**pdz domain containing protein, putative (Tb927.6.2090), Trypanosoma brucei**

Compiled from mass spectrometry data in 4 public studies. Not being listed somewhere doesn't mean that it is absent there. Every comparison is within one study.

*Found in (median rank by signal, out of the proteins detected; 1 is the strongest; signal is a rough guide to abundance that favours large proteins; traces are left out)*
bloodstream form; rank 890 of 3900 (1 study)
cultured cells; rank 980 of 3700 (3 studies, 110 to 2000)

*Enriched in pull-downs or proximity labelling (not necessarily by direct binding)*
CARP3-BirA* proximity labelling vs control, in streptavidin pull-downs from Trypanosoma brucei bloodstream forms: quantified only in CARP3-BirA* (n=3)